# Macaca mulatta SPTBN1 (Spectrin beta chain)

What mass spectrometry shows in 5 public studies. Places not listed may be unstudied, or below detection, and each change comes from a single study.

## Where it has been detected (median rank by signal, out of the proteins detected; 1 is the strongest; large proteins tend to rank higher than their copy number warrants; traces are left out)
  hypothalamus | rank 81 of 6100 (1 study)
  frontal pole | rank 100 of 6000 (1 study)
  supramarginal gyrus | rank 110 of 6200 (1 study)
  superior temporal gyrus | rank 120 of 6000 (1 study)
  hippocampus | rank 120 of 5800 (1 study)
  lung | rank 190 of 6200 (1 study)
  kidney | rank 240 of 5900 (1 study)
  adrenal gland | rank 280 of 7100 (1 study)
  aortic arch | rank 290 of 4800 (1 study)
  carotid artery | rank 300 of 4500 (1 study)
  thyroid gland | rank 320 of 5000 (1 study)
  ovary | rank 300 of 4400 (1 study)
  fallopian tube | rank 370 of 6400 (1 study)
  skin of back | rank 340 of 5300 (1 study)
  heart | rank 300 of 3300 (1 study)
  uterus | rank 370 of 4800 (1 study)
  facial skin | rank 340 of 3400 (1 study)
  thymus | rank 480 of 6800 (1 study)
  pituitary gland | rank 510 of 7200 (1 study)
  ileocecum | rank 450 of 5300 (1 study)
  stomach | rank 510 of 6600 (1 study)
  femoral artery | rank 370 of 3500 (1 study)
  dorsolateral prefrontal cortex | rank 230 of 1100 (1 study)
  cecum | rank 570 of 6500 (1 study)
  duodenum | rank 570 of 5900 (1 study)
  spleen | rank 620 of 6400 (1 study)
  liver | rank 540 of 4900 (1 study)
  femoral vein | rank 490 of 3300 (1 study)
  entorhinal cortex | rank 380 of 1300 (1 study)
  pancreas | rank 1100 of 5300 (1 study)
  primary visual cortex | rank 580 of 1200 (1 study)
  skeletal muscle | rank 990 of 2000 (1 study)

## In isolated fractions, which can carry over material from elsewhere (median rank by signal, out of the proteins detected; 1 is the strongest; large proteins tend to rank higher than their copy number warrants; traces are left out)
  lens nucleus, water-insoluble fraction | rank 16 of 270 (1 study)
  prefrontal cortex, heat-stable fraction | rank 37 of 1200 (1 study)
  lens nucleus, water-soluble fraction | rank 28 of 180 (1 study)

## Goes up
  water-insoluble vs water-soluble fraction, young, in lens nucleus of female rhesus macaques: 3x (n=4)

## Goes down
  gestation day 135 vs day 85, in albumin-depleted amniotic fluid from pregnant rhesus macaques: 1.5x (n=7)
  gestation day 135 vs day 110, in albumin-depleted amniotic fluid from pregnant rhesus macaques: 1.7x (n=7)